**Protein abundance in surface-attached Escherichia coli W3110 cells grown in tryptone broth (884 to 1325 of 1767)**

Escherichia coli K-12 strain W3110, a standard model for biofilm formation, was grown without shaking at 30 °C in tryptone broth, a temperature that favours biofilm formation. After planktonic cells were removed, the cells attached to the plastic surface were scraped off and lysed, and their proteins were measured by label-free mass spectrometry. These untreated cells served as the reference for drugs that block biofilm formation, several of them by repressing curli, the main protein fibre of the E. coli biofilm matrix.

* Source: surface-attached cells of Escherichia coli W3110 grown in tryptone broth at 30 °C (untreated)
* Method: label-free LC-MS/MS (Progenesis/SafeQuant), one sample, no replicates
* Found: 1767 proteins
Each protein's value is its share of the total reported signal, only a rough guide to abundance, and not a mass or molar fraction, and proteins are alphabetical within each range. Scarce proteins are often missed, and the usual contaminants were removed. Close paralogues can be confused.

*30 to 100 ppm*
* add Adenosine deaminase
* amn AMP nucleosidase
* ansA L-asparaginase 1
* arcB Aerobic respiration control sensor protein ArcB
* aroC Chorismate synthase
* asmA Protein AsmA
* asnB Asparagine synthetase B [glutamine-hydrolyzing]
* bepA Beta-barrel assembly-enhancing protease
* bglX Periplasmic beta-glucosidase
* bioD1 ATP-dependent dethiobiotin synthetase BioD 1
* btsT Pyruvate/proton symporter BtsT
* can Carbonic anhydrase 2
* cheW Chemotaxis protein CheW
* coaBC Coenzyme A biosynthesis bifunctional protein CoaBC
* copA Copper-exporting P-type ATPase
* corA Magnesium transport protein CorA
* corC Magnesium and cobalt efflux protein CorC
* cpxP Periplasmic protein CpxP
* csgE Curli production assembly/transport component CsgE
* cspD Cold shock-like protein CspD
* cueO Multicopper oxidase CueO
* cysB HTH-type transcriptional regulator CysB
* cysH Phosphoadenosine 5'-phosphosulfate reductase
* cysS Cysteine--tRNA ligase
* dapF Diaminopimelate epimerase
* darP Dual-action ribosomal maturation protein DarP
* dcd dCTP deaminase
* dctA Aerobic C4-dicarboxylate transport protein
* dcuA C4-dicarboxylate transporter DcuA
* ddlB D-alanine--D-alanine ligase B
* dhaL PEP-dependent dihydroxyacetone kinase, ADP-binding subunit DhaL
* dhaM PEP-dependent dihydroxyacetone kinase, phosphoryl donor subunit DhaM
* dmsA Dimethyl sulfoxide reductase DmsA
* dnaX DNA polymerase III subunit tau
* dsbC Thiol:disulfide interchange protein DsbC
* dsbG Thiol:disulfide interchange protein DsbG
* dsdA D-serine dehydratase
* dusA tRNA-dihydrouridine(20/20a) synthase
* dut Deoxyuridine 5'-triphosphate nucleotidohydrolase
* elaA Protein ElaA
* emrA Multidrug export protein EmrA
* fabY Probable acyltransferase FabY
* fadI 3-ketoacyl-CoA thiolase FadI
* fadJ Fatty acid oxidation complex subunit alpha
* fhuE Hydroxamate siderophore receptor FhuE
* fkpB FKBP-type 16 kDa peptidyl-prolyl cis-trans isomerase
* flgL Flagellar hook-associated protein 3
* flgM Negative regulator of flagellin synthesis
* fnr Fumarate and nitrate reduction regulatory protein
* folX Dihydroneopterin triphosphate 2'-epimerase
* frsA Esterase FrsA
* fruB Multiphosphoryl transfer protein
* ftsE Cell division ATP-binding protein FtsE
* ftsX Cell division protein FtsX
* fucI L-fucose isomerase
* gadC Glutamate/gamma-aminobutyrate antiporter
* garD Galactarate dehydratase (L-threo-forming)
* garR 2-hydroxy-3-oxopropionate reductase
* gcvR Glycine cleavage system transcriptional repressor
* gloA Lactoylglutathione lyase
* gloB Hydroxyacylglutathione hydrolase GloB
* gloC Hydroxyacylglutathione hydrolase GloC
* glpA Anaerobic glycerol-3-phosphate dehydrogenase subunit A
* glpR Glycerol-3-phosphate regulon repressor
* gmk Guanylate kinase
* gpmB Probable phosphoglycerate mutase GpmB
* gsiB Glutathione-binding protein GsiB
* guaD Guanine deaminase
* helD DNA helicase IV
* hemB Delta-aminolevulinic acid dehydratase
* hemG Protoporphyrinogen IX dehydrogenase [quinone]
* hflX GTPase HflX
* hisA 1-(5-phosphoribosyl)-5-[(5-phosphoribosylamino)methylideneamino] imidazole-4-carboxamide isomerase
* hisD Histidinol dehydrogenase
* hisF Imidazole glycerol phosphate synthase subunit HisF
* hpt Hypoxanthine phosphoribosyltransferase
* hrpA ATP-dependent RNA helicase HrpA
* hsdM Type I restriction enzyme EcoKI methylase subunit
* hslV ATP-dependent protease subunit HslV
* htpX Protease HtpX
* hxpB Hexitol phosphatase B
* ibaG Acid stress protein IbaG
* ibpA Small heat shock protein IbpA
* ilvD Dihydroxy-acid dehydratase
* ilvE Branched-chain-amino-acid aminotransferase
* ilvN Acetolactate synthase isozyme 1 small subunit
* iscR HTH-type transcriptional regulator IscR
* ispF 2-C-methyl-D-erythritol 2,4-cyclodiphosphate synthase
* ispH 4-hydroxy-3-methylbut-2-enyl diphosphate reductase
* kdsD Arabinose 5-phosphate isomerase KdsD
* letB Lipophilic envelope-spanning tunnel protein B
* lipA Lipoyl synthase
* lldD L-lactate dehydrogenase
* lolD Lipoprotein-releasing system ATP-binding protein LolD
* lptF Lipopolysaccharide export system permease protein LptF
* lptM LPS-assembly lipoprotein LptM
* lpxC UDP-3-O-acyl-N-acetylglucosamine deacetylase
* lpxD UDP-3-O-(3-hydroxymyristoyl)glucosamine N-acyltransferase
* malQ 4-alpha-glucanotransferase
* mdoH Glucans biosynthesis glucosyltransferase H
* metH Methionine synthase
* metJ Met repressor
* metL Bifunctional aspartokinase/homoserine dehydrogenase 2
* mfd Transcription-repair-coupling factor
* mlaF Intermembrane phospholipid transport system ATP-binding protein MlaF
* mnmE tRNA modification GTPase MnmE
* moaC Cyclic pyranopterin monophosphate synthase
* moeA Molybdopterin molybdenumtransferase
* mog Molybdopterin adenylyltransferase
* mrp Iron-sulfur cluster carrier protein
* msbA ATP-dependent lipid A-core flippase
* mscL Large-conductance mechanosensitive channel
* msrC Free methionine-R-sulfoxide reductase
* mutS DNA mismatch repair protein MutS
* nadC Nicotinate-nucleotide pyrophosphorylase [carboxylating]
* nagD Ribonucleotide monophosphatase NagD
* nanE Putative N-acetylmannosamine-6-phosphate 2-epimerase
* narG Respiratory nitrate reductase 1 alpha chain
* narY Respiratory nitrate reductase 2 beta chain
* nemA N-ethylmaleimide reductase
* nfi Endonuclease V
* nlpA Lipoprotein 28
* nlpE Lipoprotein NlpE
* nnr Bifunctional NAD(P)H-hydrate repair enzyme Nnr
* nrdR Transcriptional repressor NrdR
* ompT Protease 7
* otsA Trehalose-6-phosphate synthase
* otsB Trehalose-6-phosphate phosphatase
* oxyR DNA-binding transcriptional dual regulator OxyR
* pcnB Poly(A) polymerase I
* pdxH Pyridoxine/pyridoxamine 5'-phosphate oxidase
* phoU Phosphate-specific transport system accessory protein PhoU
* pncC Nicotinamide-nucleotide amidohydrolase PncC
* potG Putrescine transport ATP-binding protein PotG
* preT NAD-dependent dihydropyrimidine dehydrogenase subunit PreT
* proB Glutamate 5-kinase
* proP Proline/betaine transporter
* proX Glycine betaine/proline betaine-binding periplasmic protein
* pspE Thiosulfate sulfurtransferase PspE
* pth Peptidyl-tRNA hydrolase
* purE N5-carboxyaminoimidazole ribonucleotide mutase
* pyrD Dihydroorotate dehydrogenase (quinone)
* qmcA Protein QmcA
* qorB Quinone oxidoreductase 2
* queE 7-carboxy-7-deazaguanine synthase
* queF NADPH-dependent 7-cyano-7-deazaguanine reductase
* rbsK Ribokinase
* rdgB dITP/XTP pyrophosphatase
* relA GTP pyrophosphokinase
* rfbC dTDP-4-dehydrorhamnose 3,5-epimerase
* ribA GTP cyclohydrolase-2
* ribB 3,4-dihydroxy-2-butanone 4-phosphate synthase
* rlmB 23S rRNA (guanosine-2'-O-)-methyltransferase RlmB
* rlmN Dual-specificity RNA methyltransferase RlmN
* rmuC DNA recombination protein RmuC
* rnc Ribonuclease 3
* rng Ribonuclease G
* rpmI Large ribosomal subunit protein bL35
* rpoN RNA polymerase sigma-54 factor
* rsgA Small ribosomal subunit biogenesis GTPase RsgA
* ruvB Holliday junction branch migration complex subunit RuvB
* sdhD Succinate dehydrogenase hydrophobic membrane anchor subunit
* selA L-seryl-tRNA(Sec) selenium transferase
* smpB SsrA-binding protein
* sppA Protease 4
* sufB Iron-sulfur cluster assembly protein SufB
* sufC Probable ATP-dependent transporter SufC
* sufD Iron-sulfur cluster assembly protein SufD
* tatA Sec-independent protein translocase protein TatA
* tatB Sec-independent protein translocase protein TatB
* tcyP L-cystine transporter TcyP
* tdcF Putative reactive intermediate deaminase TdcF
* tdk Thymidine kinase
* tesB Acyl-CoA thioesterase 2
* tgt Queuine tRNA-ribosyltransferase
* trhP tRNA hydroxylation protein P
* trmA tRNA/tmRNA (uracil-C(5))-methyltransferase
* trmJ tRNA (cytidine/uridine-2'-O-)-methyltransferase TrmJ
* trpE Anthranilate synthase component 1
* truD tRNA pseudouridine synthase D
* tsaE tRNA threonylcarbamoyladenosine biosynthesis protein TsaE
* tyrB Aromatic-amino-acid aminotransferase
* ubiD 3-octaprenyl-4-hydroxybenzoate carboxy-lyase
* ubiF 3-demethoxyubiquinol 3-hydroxylase
* ubiK Ubiquinone biosynthesis accessory factor UbiK
* udk Uridine kinase
* ugpQ Glycerophosphodiester phosphodiesterase, cytoplasmic
* uup ATP-binding protein Uup
* uxaC Uronate isomerase
* uxuB D-mannonate oxidoreductase
* waaF Lipopolysaccharide heptosyltransferase 2
* wbbJ Putative lipopolysaccharide biosynthesis O-acetyl transferase WbbJ
* wbbK Putative glycosyltransferase WbbK
* wecC UDP-N-acetyl-D-mannosamine dehydrogenase
* wecE dTDP-4-amino-4,6-dideoxygalactose transaminase
* yaaA DNA-binding and peroxide stress resistance protein YaaA
* yadG Uncharacterized ABC transporter ATP-binding protein YadG
* yafV Omega-amidase YafV
* yajD Putative HNH nuclease YajD
* ybdK Putative glutamate--cysteine ligase 2
* ybiU Uncharacterized protein YbiU
* ycaO Ribosomal protein S12 methylthiotransferase accessory factor YcaO
* yccX Acylphosphatase
* ycdY Chaperone protein YcdY
* yceD Large ribosomal RNA subunit accumulation protein YceD
* yceI Protein YceI
* ycgM Oxaloacetate tautomerase YcgM
* yciE Protein YciE
* yciF Protein YciF
* ycjG L-Ala-D/L-Glu epimerase
* ydbK Probable pyruvate-flavodoxin oxidoreductase
* ydcF Protein YdcF
* ydcI Uncharacterized HTH-type transcriptional regulator YdcI
* ydcT Uncharacterized ABC transporter ATP-binding protein YdcT
* ydeN Uncharacterized sulfatase YdeN
* ydhQ Protein YdhQ
* yeaO Uncharacterized protein YeaO
* yedP Mannosyl-3-phosphoglycerate phosphatase
* yegS Lipid kinase YegS
* yejK Nucleoid-associated protein YejK
* yfaY NMN amidohydrolase-like protein YfaY
* yfcD Uncharacterized Nudix hydrolase YfcD
* yfcH Epimerase family protein YfcH
* yffS Uncharacterized protein YffS
* ygfM Uncharacterized protein YgfM
* ygiB UPF0441 protein YgiB
* ygiC Putative acid--amine ligase YgiC
* ygiF Inorganic triphosphatase
* ygiN Probable quinol monooxygenase YgiN
* yhbW Luciferase-like monooxygenase
* yhbY RNA-binding protein YhbY
* yheS Probable ATP-binding protein YheS
* yhhA Uncharacterized protein YhhA
* yhiI Uncharacterized protein YhiI
* yhjJ Protein YhjJ
* yibL Uncharacterized protein YibL
* yicH AsmA family protein YicH
* yidA Sugar phosphatase YidA
* yigL Pyridoxal phosphate phosphatase YigL
* yiiM Protein YiiM
* yjaG Uncharacterized protein YjaG
* yjdN Protein YjdN
* ylaC Inner membrane protein YlaC
* ynfB UPF0482 protein YnfB
* ynfD Uncharacterized protein YnfD
* yodD Uncharacterized protein YodD
* yohF Uncharacterized oxidoreductase YohF
* ypfJ Uncharacterized protein YpfJ
* yqeA Carbamate kinase-like protein YqeA
* yqjH NADPH-dependent ferric-chelate reductase
* ytfB Cell division protein YtfB
* zapA Cell division protein ZapA

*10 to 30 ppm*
* aidB Putative acyl-CoA dehydrogenase AidB
* alaC Glutamate-pyruvate aminotransferase AlaC
* argH Argininosuccinate lyase
* argP HTH-type transcriptional regulator ArgP
* aroA 3-phosphoshikimate 1-carboxyvinyltransferase
* aroE Shikimate dehydrogenase (NADP(+))
* azoR FMN-dependent NADH:quinone oxidoreductase
* bcsG Cellulose biosynthesis protein BcsG
* betB Betaine aldehyde dehydrogenase
* bioA Adenosylmethionine-8-amino-7-oxononanoate aminotransferase
* cdd Cytidine deaminase
* chaB Putative cation transport regulator ChaB
* cheA Chemotaxis protein CheA
* cobB NAD-dependent protein deacylase
* creA Protein CreA
* csiE Stationary phase-inducible protein CsiE
* cyaY Iron-sulfur cluster assembly protein CyaY
* deaD ATP-dependent RNA helicase DeaD
* dmsB Anaerobic dimethyl sulfoxide reductase chain B
* dnaB Replicative DNA helicase DnaB
* dosC Diguanylate cyclase DosC
* efeO Iron uptake system component EfeO
* entF Enterobactin synthase component F
* epd D-erythrose-4-phosphate dehydrogenase
* era GTPase Era
* exbB Biopolymer transport protein ExbB
* exbD Biopolymer transport protein ExbD
* exuR Exu regulon transcriptional regulator
* fadM Long-chain acyl-CoA thioesterase FadM
* fadR Fatty acid metabolism regulator protein
* fepB Ferric enterobactin-binding periplasmic protein FepB
* fimA Type-1 fimbrial protein, A chain
* flgH Flagellar L-ring protein
* fliD Flagellar hook-associated protein 2
* focA Formate channel FocA
* folC Dihydrofolate synthase/folylpolyglutamate synthase
* fpr Flavodoxin/ferredoxin--NADP reductase
* frlR Probable fructoselysine utilization operon transcriptional repressor
* frmR Transcriptional repressor FrmR
* ftsN Cell division protein FtsN
* fucU L-fucose mutarotase
* glgX Glycogen debranching enzyme
* glnE Bifunctional glutamine synthetase adenylyltransferase/adenylyl-removing enzyme
* glpB Anaerobic glycerol-3-phosphate dehydrogenase subunit B
* glpT Glycerol-3-phosphate transporter
* glsA1 Glutaminase 1
* gltD Glutamate synthase [NADPH] small chain
* grxA Glutaredoxin 1
* gss Bifunctional glutathionylspermidine synthetase/amidase
* gutQ Arabinose 5-phosphate isomerase GutQ
* hcxB Hydroxycarboxylate dehydrogenase B
* hemC Porphobilinogen deaminase
* hemH Ferrochelatase
* hisI Histidine biosynthesis bifunctional protein HisIE
* hyaB Hydrogenase-1 large chain
* hypB Hydrogenase maturation factor HypB
* idi Isopentenyl-diphosphate Delta-isomerase
* ispA Farnesyl diphosphate synthase
* ispB Octaprenyl diphosphate synthase
* kch Voltage-gated potassium channel Kch
* kdpC Potassium-transporting ATPase KdpC subunit
* kdpE KDP operon transcriptional regulatory protein KdpE
* kdsC 3-deoxy-D-manno-octulosonate 8-phosphate phosphatase KdsC
* ldcC Constitutive lysine decarboxylase
* livJ Leu/Ile/Val-binding protein
* lptG Lipopolysaccharide export system permease protein LptG
* lpxB Lipid-A-disaccharide synthase
* lsrB Autoinducer 2-binding protein LsrB
* lsrF 3-hydroxy-5-phosphonooxypentane-2,4-dione thiolase
* mdoB Phosphoglycerol transferase I
* metC Cystathionine beta-lyase MetC
* mglA Galactose/methyl galactoside import ATP-binding protein MglA
* mgsA Methylglyoxal synthase
* minC Septum site-determining protein MinC
* mltA Membrane-bound lytic murein transglycosylase A
* mmuM Homocysteine S-methyltransferase
* mnmG tRNA uridine 5-carboxymethylaminomethyl modification enzyme MnmG
* moeB Molybdopterin-synthase adenylyltransferase
* mrcB Penicillin-binding protein 1B
* mreC Cell shape-determining protein MreC
* mtfA Mlc titration factor A
* mug G/U mismatch-specific DNA glycosylase
* murF UDP-N-acetylmuramoyl-tripeptide--D-alanyl-D-alanine ligase
* murG UDP-N-acetylglucosamine--N-acetylmuramyl-(pentapeptide) pyrophosphoryl-undecaprenol N-acetylglucosamine transferase
* nagZ Beta-hexosaminidase
* nanQ N-acetylneuraminate anomerase NanQ
* nanR HTH-type transcriptional repressor NanR
* narH Respiratory nitrate reductase 1 beta chain
* nirB Nitrite reductase (NADH) large subunit
* nudC NAD-capped RNA hydrolase NudC
* nudE ADP compounds hydrolase NudE
* nudF ADP-ribose pyrophosphatase
* nusB Transcription antitermination protein NusB
* orn Oligoribonuclease
* panZ PanD regulatory factor
* parE DNA topoisomerase 4 subunit B
* patA Putrescine aminotransferase
* pldA Phospholipase A1
* pliG Inhibitor of g-type lysozyme
* ppk Polyphosphate kinase
* ppsR Phosphoenolpyruvate synthase regulatory protein
* pqiB Intermembrane transport protein PqiB
* pqiC Intermembrane transport lipoprotein PqiC
* prfA Peptide chain release factor RF1
* pstB Phosphate import ATP-binding protein PstB
* ptsN Nitrogen regulatory protein
* ptsP Phosphoenolpyruvate-dependent phosphotransferase system
* purN Phosphoribosylglycinamide formyltransferase
* pxpB 5-oxoprolinase subunit B
* pxpC 5-oxoprolinase subunit C
* queC 7-cyano-7-deazaguanine synthase
* ravA Regulatory ATPase RavA
* rclA Probable pyridine nucleotide-disulfide oxidoreductase RclA
* rcsD Phosphotransferase RcsD
* rffG dTDP-glucose 4,6-dehydratase 2
* rhlE ATP-dependent RNA helicase RhlE
* ribF Bifunctional riboflavin kinase/FMN adenylyltransferase
* rlmH Ribosomal RNA large subunit methyltransferase H
* rlmJ Ribosomal RNA large subunit methyltransferase J
* rluC Ribosomal large subunit pseudouridine synthase C
* rluF Dual-specificity RNA pseudouridine synthase RluF
* rna Ribonuclease I
* rsd Regulator of sigma D
* rseA Anti-sigma-E factor RseA
* rseB Sigma-E factor regulatory protein RseB
* rsmA Ribosomal RNA small subunit methyltransferase A
* rsmE Ribosomal RNA small subunit methyltransferase E
* rsmI Ribosomal RNA small subunit methyltransferase I
* rstA Transcriptional regulatory protein RstA
* sdhE FAD assembly factor SdhE
* seqA Negative modulator of initiation of replication
* serB Phosphoserine phosphatase
* slyA Transcriptional regulator SlyA
* solA N-methyl-L-tryptophan oxidase
* spoT Bifunctional (p)ppGpp synthase/hydrolase SpoT
* sufS Cysteine desulfurase
* surE 5'/3'-nucleotidase SurE
* tehB Tellurite methyltransferase
* thiB Thiamine-binding periplasmic protein
* thiI tRNA sulfurtransferase
* thiL Thiamine-monophosphate kinase
* torC Cytochrome c-type protein TorC
* trg Methyl-accepting chemotaxis protein III
* trkA Trk system potassium uptake protein TrkA
* tsaC Threonylcarbamoyl-AMP synthase
* ubiH 2-octaprenyl-6-methoxyphenol hydroxylase
* ugpC sn-glycerol-3-phosphate import ATP-binding protein UgpC
* uidR HTH-type transcriptional regulator UidR
* uvrY Response regulator UvrY
* wecB UDP-N-acetylglucosamine 2-epimerase
* xdhB Putative xanthine dehydrogenase FAD-binding subunit XdhB
* ybaL Putative cation/proton antiporter YbaL
* ybbO Uncharacterized oxidoreductase YbbO
* ybjD Uncharacterized protein YbjD
* ycbZ Putative Lon protease homolog
* yccT UPF0319 protein YccT
* yceB Uncharacterized lipoprotein YceB
* ychN Protein YchN
* yciK Uncharacterized oxidoreductase YciK
* ydcK Uncharacterized acetyltransferase YdcK
* ydfZ Putative selenoprotein YdfZ
* ydiJ D-2-hydroxyglutarate dehydrogenase
* ydiZ Uncharacterized protein YdiZ
* yebY Uncharacterized protein YebY
* yeiE Uncharacterized HTH-type transcriptional regulator YeiE
* yejM Inner membrane protein YejM
* yfiH Purine nucleoside phosphorylase YfiH
* ygfF Uncharacterized oxidoreductase YgfF
* yggS Pyridoxal phosphate homeostasis protein
* yheO Uncharacterized protein YheO
* yhfA Protein YhfA
* yhjD Inner membrane protein YhjD
* yidQ Uncharacterized protein YidQ
* yidR Uncharacterized protein YidR
* yihD Protein YihD
* yiiS UPF0381 protein YiiS
* yjdI Uncharacterized protein YjdI
* yjdJ Uncharacterized protein YjdJ
* yjgH RutC family protein YjgH
* yjhU Uncharacterized transcriptional regulator YjhU
* yjiA Zinc chaperone YjiA
* yjjI Uncharacterized protein YjjI
* ynjE Thiosulfate sulfurtransferase YnjE
* yoaC Uncharacterized protein YoaC
* yqfB N(4)-acetylcytidine amidohydrolase
* yqgE UPF0301 protein YqgE
* yqhD NADPH-dependent aldehyde reductase YqhD
* ytfP Gamma-glutamylcyclotransferase family protein YtfP
* zapD Cell division protein ZapD
* zur Zinc uptake regulation protein